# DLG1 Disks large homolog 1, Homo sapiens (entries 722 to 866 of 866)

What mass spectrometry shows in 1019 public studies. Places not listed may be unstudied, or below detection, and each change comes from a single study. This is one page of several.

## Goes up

  day 17 of differentiation vs day 0 iPSCs — human Ff-I01 iPSCs differentiated into hepatocyte-like cells in 2D culture — 5.4× (n=2)
  day 21 of differentiation vs day 0 iPSCs — human Ff-I01 iPSCs differentiated into hepatocyte-like cells in 2D culture — 3.5× (n=3)
  squamous cell carcinoma vs adenocarcinoma — early-stage non-small cell lung cancer tumours — 1.4× (n=32)
  palbociclib (7 days) vs DMSO, in serum-containing medium — human MDA-MB-231 breast cancer cells — 1.4× (n=2)
  palbociclib (7 days) vs DMSO, serum-free medium for the last 24 h — human MDA-MB-231 breast cancer cells — 1.3× (n=3)
  MDA-MB-231 triple-negative breast cancer cells vs non-tumorigenic MCF-10A cells — human MDA-MB-231 breast cancer cells vs human MCF-10A breast epithelial cells — 1.7× (n=9)
  day 59 duct-like organoids vs day 13 pancreatic progenitors — pancreatic cells differentiated in vitro from human embryonic stem cell line HUES8 — 1.5× (n=3)
  differentiation for 10 days vs undifferentiated, wild type — human SH-SY5Y neuroblastoma cells — 1.9× (n=3)
  M2-like polarization (IL-4 + IL-13) vs M0 macrophages — PMA-differentiated human THP-1 macrophages — quantified only in M2 (n=3)
  2% DMSO vs N2B27 medium without DMSO — human naive pluripotent stem cells differentiated in 2D culture toward trophectoderm — 1.5×
  TBXT-inhibiting DARPin D4 vs control DARPin E3_5, both with non-targeting sgRNA — human UM-Chor1 chordoma cells expressing Cas9 — 1.9× (n=3)
  TBXT-inhibiting DARPin D4 vs control DARPin E3_5, both with IGFBP3 knockout — human UM-Chor1 chordoma cells expressing Cas9 — 1.8× (n=3)

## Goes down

  BT-549 triple-negative breast cancer cells vs non-tumorigenic MCF-10A cells — human BT-549 breast cancer cells vs human MCF-10A breast epithelial cells — 3× (n=9)
  colon tumour vs non-tumour mucosa — extracellular vesicles isolated from the interstitium of human colon tissue — 1.6× (n=10)
  Barrett's esophagus vs normal esophagus — esophageal biopsies from humans — 2.3× (n=5)
  MERS-CoV infection (24 h) vs mock — human Huh7 hepatoma cells — 1.4× (n=3)
  day 7 of neuronal induction vs undifferentiated iPSCs — human iPSC-derived cells carrying doxycycline-inducible NGN2, cultured feeder-free — 1.7× (n=3)
  day 14 of neuronal induction vs undifferentiated iPSCs — human iPSC-derived cells carrying doxycycline-inducible NGN2, cultured feeder-free — 2× (n=3)
  iPSC 201B7 vs parental dermal fibroblasts — human induced pluripotent stem cells 201B7 vs human dermal fibroblasts HDF1388 in culture — 1.9× (n=3)
  aneurysm tissue without thrombus vs control aorta — infrarenal abdominal aorta tissue from human adults — 2.5× (n=5)
  JC polyomavirus infection (day 21) vs mock infection — small extracellular vesicles from the supernatant of human iPSC-derived astrocytes — 2× (n=4)
  passage 0 vs day 17 of differentiation — human induced pluripotent stem cells differentiated into keratinocytes in culture — 1.6× (n=5)
  day 21 of neuronal differentiation vs undifferentiated iPSCs — human KOLF2.1J iPSCs differentiated into neurons in culture — 1.9× (n=5)
  day 28 of neuronal differentiation vs undifferentiated iPSCs — human KOLF2.1J iPSCs differentiated into neurons in culture — 2.3× (n=5)
  HSV-1 (MOI 1, 5 days) vs mock infection — human iPSC-derived (KOLF2.1J) neurons differentiated for 21 days — 1.5× (n=3)
  CTL019 CAR-T cells (3 days) vs no CAR-T cells, non-targeting control — human JeKo-1 mantle cell lymphoma cells with CRISPR activation — 1.5× (n=3)
  chronic BRAF-inhibitor resistant vs parental, both DMSO-treated — human K029A melanoma cells — 1.6× (n=3)
  ATP6V1E1 knockdown vs non-targeting control — lysosomes isolated by Lyso-IP from human K562 CRISPRi cells (total lysosomal extract) — 3× (n=3)
  formalin-fixed paraffin-embedded vs fresh frozen preservation — WHO grade I meningioma tumour tissue from patients — 1.7× (n=8)
  IGF1 supplementation vs none, day 9 of differentiation — primary human myotubes differentiated in culture from skeletal muscle myoblasts in serum-free medium — 1.6× (n=4)
  IGF1 supplementation vs none, day 10 of differentiation — primary human myotubes differentiated in culture from skeletal muscle myoblasts in serum-free medium — 1.5× (n=4)
  day 10 vs day 1 of differentiation, with IGF1 — primary human myotubes differentiated in culture from skeletal muscle myoblasts in serum-free medium — 1.5× (n=4)
  pancreatoblastoma vs normal — formalin-fixed paraffin-embedded pancreas tissue from people — 1.6× (n=9)
  STAU1 knockdown vs control — human RD embryonal rhabdomyosarcoma cells — 1.5× (n=3)
  7 days after wounding vs 1 day after wounding — full-thickness skin biopsies from leg wounds of healthy older adults — 1.4× (n=14)
  PMA-differentiated M0 macrophages vs undifferentiated THP-1 monocytes — PMA-differentiated human THP-1 macrophages vs human THP-1 cells — quantified only in THP-1 monocytes (n=3)
  MS chronic inactive lesion vs control white matter — laser-microdissected formalin-fixed post-mortem human brain tissue — 2.9× (n=3)

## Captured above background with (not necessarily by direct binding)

  CAR-BirA BioID vs control construct — streptavidin pull-downs from human 16HBE bronchial epithelial cells — 530× (n=4)
  GST-Spike tail (1237-1273) pull-down vs GST alone — glutathione-Sepharose pull-downs from human 293T cell lysate — 15× (n=3)
  mycBirA*-Rab11a vs mycBirA* alone — streptavidin pull-downs from human A2780 ovarian cancer cells expressing mycBirA* — 3.8× (n=4)
  mycBirA*-Rab25 vs mycBirA* alone — streptavidin pull-downs from human A2780 ovarian cancer cells expressing mycBirA* — 2× (n=4)
  wild-type KRAS PhastID pull-down vs no-bait control — PhastID proximity-labeling streptavidin pull-downs from human A549 cells — 22× (n=3)
  KRAS G12C PhastID pull-down vs no-bait control — PhastID proximity-labeling streptavidin pull-downs from human A549 cells — 20× (n=3)
  KRAS G12D PhastID pull-down vs no-bait control — PhastID proximity-labeling streptavidin pull-downs from human A549 cells — 14× (n=3)
  KRAS G12V PhastID pull-down vs no-bait control — PhastID proximity-labeling streptavidin pull-downs from human A549 cells — 4.6× (n=3)
  CD9-TurboID vs cytosolic TurboID, 30 min biotin — streptavidin pull-downs of biotinylated proteins from CD9-knockout human A549 lung epithelial cells — 3.8× (n=3)
  CD9-TurboID vs cytosolic TurboID, 60 min biotin — streptavidin pull-downs of biotinylated proteins from CD9-knockout human A549 lung epithelial cells — 7× (n=3)
  CD9-TurboID vs cytosolic TurboID, 240 min biotin — streptavidin pull-downs of biotinylated proteins from CD9-knockout human A549 lung epithelial cells — 5.6× (n=3)
  anti-SND1 pull-down vs IgG, uninfected cells — co-immunoprecipitations from human A549-ACE2 cells — 3.1× (n=2)
  anti-SND1 pull-down vs IgG, SARS-CoV-2 infected cells — co-immunoprecipitations from human A549-ACE2 cells — 3.8× (n=2)
  6psHA pull-down vs biotin alone — pull-downs with NeutrAvidin beads from lysates of human bone marrow stromal cells — quantified only in 6psHA (n=5)
  biotin vs no biotin in MyrPalm-BirA* cells — streptavidin pull-downs from sucrose-gradient fractions of human cells expressing MyrPalm-BirA* — quantified only in MyrPalm plus biotin (n=3)
  MyrPalm-BirA* with biotin vs non-targeted BirA* — streptavidin pull-downs from sucrose-gradient fractions of human cells expressing MyrPalm-BirA* vs streptavidin pull-downs from sucrose-gradient fractions of human cells expressing BirA* — quantified only in MyrPalm plus biotin (n=2)
  PARP10 pull-down vs control pull-down — His-PARP10 pull-downs from human HCT116 cell lysate — 2.1× (n=4)
  Kir2.1 wild-type BioID vs transmembrane control BioID — BirA*-FLAG bait BioID streptavidin pull-downs from human Flp-In T-REx 293 cells — quantified only in Kir2.1 WT (n=3)
  Kir2.1 Δ314-315 mutant BioID vs transmembrane control BioID — BirA*-FLAG bait BioID streptavidin pull-downs from human Flp-In T-REx 293 cells — quantified only in Kir2.1 mutant (n=3)
  MafB-transfected anti-MafB pull-down vs control pull-down — anti-MafB immunoprecipitates from human HEK-293 cells — quantified only in MafB (n=3)
  AXL-BirA-HA pull-down vs BirA-HA alone, both not stimulated — BioID streptavidin pull-downs from human HEK293 cells — quantified only in AXL bait (n=3)
  EPHB6-BirA*-FLAG pull-down vs YFP-BirA*-FLAG control — streptavidin pull-downs from human Flp-In T-REx HEK293 cells expressing BirA* fusion proteins, treated with tetracycline and biotin — 15× (n=3)
  APEX2-CFTR WT pull-down vs non-transfected cells — streptavidin pull-downs of biotinylated proteins from human HEK293 cells — quantified only in APEX2-CFTR WT (n=3)
  TurboID-CFTR WT pull-down vs non-transfected cells — streptavidin pull-downs of biotinylated proteins from human HEK293 cells — quantified only in TurboID-CFTR WT (n=4)
  APEX-ABCC4 vs knockout cells without APEX construct, DMSO-treated — streptavidin pull-downs of APEX-ABCC4 proximity labeling in ABCC4-knockout HEK293 cells — quantified only in ABCC4 DMSO (n=2)
  LYN-miniTurbo pull-down vs GFP-miniTurbo, both DMSO — streptavidin pull-downs of miniTurbo proximity labelling in human Flp-In T-REx 293 cells — 8.7× (n=3)
  miniTurbo-CSNK1G1 (30 min biotin) vs miniTurbo-V5 alone (60 min biotin) — streptavidin pull-downs from human HEK293T cells — quantified only in CK1γ1 bait (n=3)
  miniTurbo-CSNK1G2 (30 min biotin) vs miniTurbo-V5 alone (60 min biotin) — streptavidin pull-downs from human HEK293T cells — quantified only in CK1γ2 bait (n=3)
  miniTurbo-CSNK1G3 (30 min biotin) vs miniTurbo-V5 alone (60 min biotin) — streptavidin pull-downs from human HEK293T cells — quantified only in CK1γ3 bait (n=3)
  EPHA2-BirA*-FLAG BioID vs YFP-BirA*-FLAG control — streptavidin pull-downs from human HEK293 T-REx cells expressing BirA*-FLAG fusions, induced with tetracycline and treated with biotin — 12× (n=3)
  BirA-alpha-catenin pull-down vs BirA empty vector — streptavidin pull-downs from human HLF hepatocellular carcinoma cells expressing doxycycline-induced BirA-tagged proteins — quantified only in BirA-CTNNA1 (n=3)
  Kv1.3-TurboID fusion pull-down vs non-TurboID control pull-down — streptavidin pull-downs of biotinylated proteins from human Jurkat T cells — quantified only in Kv1.3-TurboID (n=3)
  AXL-BirA-HA pull-down vs BirA-HA alone, both not stimulated — BioID streptavidin pull-downs from human LN229 glioblastoma cells — quantified only in AXL bait (n=3)
  BirA-TAZ pull-down vs BirA empty — streptavidin BioID pull-downs from human LX-2 hepatic stellate cells — 2.4× (n=3)
  anti-BOLL pull-down vs IgG control pull-down — immunoprecipitates from oocyte-like cells differentiated from human H9 embryonic stem cells with BMP4 and BOLL overexpression — 3.7× (n=2)
  BirA*-KRasG12V pull-down vs BirA* alone, cells on plastic dishes — streptavidin pull-downs from a human pancreatic cell line (KP4, Suit-2 or h6c7) expressing BirA* constructs — 78× (n=3)
  Flag-Tet2CD pull-down vs empty vector pull-down — anti-FLAG pull-downs from human SW480 colon cancer cells — quantified only in SW480 Tet2CD (n=3, technical repeats)
  APEX2 biotinylation with H2O2 vs no H2O2 control, both DMSO — APEX2-FLAG-LC3B proximity-labeling pull-downs of autophagosome-enriched fractions from human U2OS cells — 5.2× (n=4)
  FRS2-APEX2 pull-down vs FRS2-mNeonGreen no-APEX control, in serum-free medium — streptavidin pull-downs of biotin-phenol-labeled proteins from human UW228 medulloblastoma cells expressing FRS2 fusions — 3.2× (n=3)

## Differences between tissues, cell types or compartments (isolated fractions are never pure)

  primary adipocytes vs stromal vascular fraction — Homo sapiens — 1.8× higher (n=7)
  heparin cation exchange peak vs protein extract — guanidine-HCl extracts of thoracic aortic aneurysm tissue from patients — 12× higher (n=4)
  density fraction 7 (mitochondria-enriched EVs) vs fraction 4 (endo-lysosomal-enriched EVs) — extracellular vesicles isolated by density gradient from postmortem brain tissue of individuals with Alzheimer's disease — 2× lower (n=8)
  density fraction 8 vs fraction 1 — extracellular vesicles isolated by density gradient from postmortem brain tissue of individuals with Alzheimer's disease — 2.4× lower (n=5)
  P1 subpopulation vs unfractionated bulk sEVs — Homo sapiens cardiac progenitor cells extracellular vesicles — 5.7× higher (n=4)
  nucleus vs cytosol, resting cells — Homo sapiens CD4+ T cells — 2.3× higher (n=3)
  isolated cerebral vessels vs bulk cortical tissue — cortical brain tissue of healthy adult humans — 3.8× lower (n=4)
  nucleus vs cytoplasm in mock-infected cells — Homo sapiens cultured cells — 6.5× higher (n=4)
  exomeres vs extracellular vesicle pellet, 2D culture — conditioned medium of human DiFi colorectal cancer cells — quantified only in EV pellet 2D (n=3)
  heavy EVs vs small EVs — conditioned medium of human DiFi colorectal cancer cells grown in a 3D hollow-fiber bioreactor — 4.2× lower (n=4)
  non-vesicular fraction vs small EVs — conditioned medium of human DiFi colorectal cancer cells grown in a 3D hollow-fiber bioreactor — quantified only in Small EVs (n=4)
  nuclear vs cytoplasmic fraction, mock-infected — Homo sapiens foreskin fibroblasts — 4.1× higher (n=3)
  plasma membrane vs crude membrane in HBMEC/ciB cells — Homo sapiens HBMEC/ciB cells — 2× higher (n=3)
  HBMEC/ciB vs hCMEC/D3 plasma membrane — Homo sapiens plasma membrane — 3× lower (n=3)
  plasma membrane vs crude membrane in hCMEC/D3 cells — Homo sapiens hCMEC/D3 cells — 1.8× higher (n=3)
  nuclear fraction vs cytoplasmic fraction — Homo sapiens HEK293F cells — 3.4× higher (n=4)
  HLE cells vs PH5CH hepatocytes — Homo sapiens — 1.8× lower (n=3)
  HT-29 cells vs iPSCs — Homo sapiens — 1.3× higher (n=3)
  30,000 g pellet vs 10,000 g pellet — extracellular vesicles from conditioned medium of human Jurkat cells — 1.6× higher (n=3)
  100,000 g pellet vs 10,000 g pellet — extracellular vesicles from conditioned medium of human Jurkat cells — 2.1× higher (n=3)
  liver sinusoidal endothelial cells vs hepatocytes — Homo sapiens — 4.3× lower (n=3)
  RKO cells vs iPSCs — Homo sapiens — 1.6× lower (n=3)
  small extracellular vesicles vs cell lysate — human SW480 colorectal cancer cells — 52× higher (n=3)
  large extracellular vesicles vs cell lysate — human SW480 colorectal cancer cells — 46× higher (n=3)
  small membrane-bound remnants vs cell lysate — human SW480 colorectal cancer cells — 9.8× higher (n=3)
  small extracellular vesicles vs cell lysate — human SW620 colorectal cancer cells — 52× higher (n=3)
  large extracellular vesicles vs cell lysate — human SW620 colorectal cancer cells — 64× higher (n=3)
  small membrane-bound remnants vs cell lysate — human SW620 colorectal cancer cells — 14× higher (n=3)
  extracellular vesicles vs whole cell lysate — Homo sapiens trophectoderm stem cells — 25× higher (n=6)
  whole adipose tissue vs stromal vascular fraction — Homo sapiens — 1.6× higher (n=7)
  white matter vs cortex in control brain — laser-microdissected formalin-fixed post-mortem human brain tissue — 1.6× higher (n=3)

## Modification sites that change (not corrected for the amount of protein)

  S102 phosphorylation (Q12959): GLP-1 (100 nM) vs buffer with 10 mM glucose — human pancreatic islets from an organ donor — 3× lower (n=4)
  S143 phosphorylation (Q12959): 10% serum (10 min) vs untreated — human DLD-1 cells — 2.3× higher (n=4)
  S143 phosphorylation (Q12959): cisplatin for 24 h vs untreated, V5 control cells — human OVCAR5 ovarian cancer cells — 2× lower (n=4)
  S158 phosphorylation (Q12959): Salmonella infection (30 min) vs uninfected — human HCT116 cells — 1.6× higher (n=3)
  S158 phosphorylation (Q12959): Salmonella infection (2 h) vs uninfected — human HCT116 cells — 2× higher (n=3)
  S158 phosphorylation (Q12959): cisplatin for 24 h vs untreated, V5 control cells — human OVCAR5 ovarian cancer cells — 3.3× lower (n=4)
  S158 phosphorylation (Q12959): cisplatin for 24 h vs untreated, V5-CT45 cells — human OVCAR5 ovarian cancer cells — 4.1× lower (n=4)
  S158 phosphorylation (Q12959): copanlisib plus subasumstat (24 h) vs vehicle control (24 h) — human pancreatic ductal adenocarcinoma cells — 2.4× lower (n=3)
  S232 phosphorylation (Q12959): 10% serum (10 min) vs untreated — human BT-474 cells — 1.9× lower (n=4)
  S232 phosphorylation (Q12959): 10% serum (10 min) vs untreated — human ML-1 cells — 1.9× lower (n=4)
  S443 phosphorylation (Q12959): 10% serum (10 min) vs untreated — human ML-1 cells — 2.4× higher (n=4)
  S568 phosphorylation (Q12959): 30 min anti-IgM stimulation vs unstimulated, both with DMSO solvent — human BL-2 Burkitt lymphoma cells — 1.8× higher (n=2)
  S568 phosphorylation (Q12959): 10% serum (10 min) vs untreated — human ML-1 cells — 22× lower (n=4)
  S570 phosphorylation (Q12959): 30 min anti-IgM stimulation vs unstimulated, both with DMSO solvent — human BL-2 Burkitt lymphoma cells — 1.4× higher (n=2)
  S571 phosphorylation (Q12959): cisplatin for 24 h vs untreated, V5-CT45 cells — human OVCAR5 ovarian cancer cells — 2.3× higher (n=4)
  S571 phosphorylation (Q12959): DYRK1B-SFB overexpression (doxycycline, 36 h) vs DYRK1B control line — human RPE1 epithelial cells — 2.2× higher (n=2)
  S571 phosphorylation (Q12959): LB-100 (4 µM, 12 h) vs untreated — human SW-480 colorectal adenocarcinoma cells — 2.1× higher (n=4)
  S573 phosphorylation (Q12959): hypertonic shock for 5 min vs untreated control — human WTC11 induced pluripotent stem cells in pluripotency medium — 12× lower (n=4)
  S575 phosphorylation (Q12959): RICTOR shRNA vs scrambled shRNA, both not irradiated — human ACHN kidney cancer cells with RICTOR shRNA vs human ACHN kidney cancer cells with scrambled shRNA — 2.2× lower (n=4)
  S575 phosphorylation (Q12959): Salmonella infection (30 min) vs uninfected — human HCT116 cells — 1.9× lower (n=3)
  S575 phosphorylation (Q12959): Salmonella infection for 2 h vs 30 min — human HCT116 cells — 1.9× higher (n=3)
  S575 phosphorylation (Q12959): DYRK1B-SFB overexpression (doxycycline, 36 h) vs DYRK1B control line — human RPE1 epithelial cells — 1.5× higher (n=2)
  S575 phosphorylation (Q12959): DYRK1A(WT)-SFB overexpression vs parental — human RPE-1 retinal pigment epithelial cells — 1.4× higher (n=4)
  S575 phosphorylation (Q12959): kinase-dead DYRK1A(K188R)-SFB vs wild-type DYRK1A-SFB overexpression — human RPE-1 retinal pigment epithelial cells — 1.6× lower (n=4)
  S575 phosphorylation (Q12959): LB-100 (4 µM, 12 h) vs untreated — human SW-480 colorectal adenocarcinoma cells — 1.6× lower (n=4)
  S575 phosphorylation (Q12959): 10 µM ALGERNON (72 h) vs untreated — human U251 glioblastoma cells — 1.6× lower (n=4)
  S598 phosphorylation (Q12959): vvDD-IL2 vaccinia virus infection vs mock — human PANC-1 pancreatic carcinoma cells — 1.4× lower (n=4)
  S635 phosphorylation (Q12959): 10% serum (10 min) vs untreated — human ML-1 cells — 1.8× lower (n=4)
  S684 phosphorylation (Q12959): 10% serum (10 min) vs untreated — human HaCaT cells — 3× higher (n=4)
  S687 phosphorylation (Q12959): 2 µM rosiglitazone vs solvent control — differentiated human SGBS adipocytes at day 12 — 1.8× higher (n=4)
  S687 phosphorylation (Q12959): differentiated adipocytes (solvent) vs preadipocytes — differentiated human SGBS adipocytes at day 12 vs human SGBS preadipocytes — quantified only in solvent (n=4)
  T578 phosphorylation (Q12959): 30 min anti-IgM stimulation vs unstimulated, both with DMSO solvent — human BL-2 Burkitt lymphoma cells — 2.1× higher (n=2)
  T595 phosphorylation (Q12959): 10% serum (10 min) vs untreated — human BT-474 cells — 55× lower (n=4)
  T630 phosphorylation (Q12959): additional 10% serum (10 min) vs untreated — human SU-DHL-4 cells — 8.7× lower (n=4)
  T683 phosphorylation (Q12959): RICTOR shRNA vs scrambled shRNA, both not irradiated — human ACHN kidney cancer cells with RICTOR shRNA vs human ACHN kidney cancer cells with scrambled shRNA — 2.5× lower (n=4)
  T683 phosphorylation (Q12959): cisplatin for 24 h vs untreated, V5 control cells — human OVCAR5 ovarian cancer cells — 1.8× higher (n=4)
  T683 phosphorylation (Q12959): cisplatin for 24 h vs untreated, V5-CT45 cells — human OVCAR5 ovarian cancer cells — 3.9× higher (n=4)
  Y447 phosphorylation (Q12959): additional 10% serum (10 min) vs untreated — human SU-DHL-4 cells — 1.9× higher (n=4)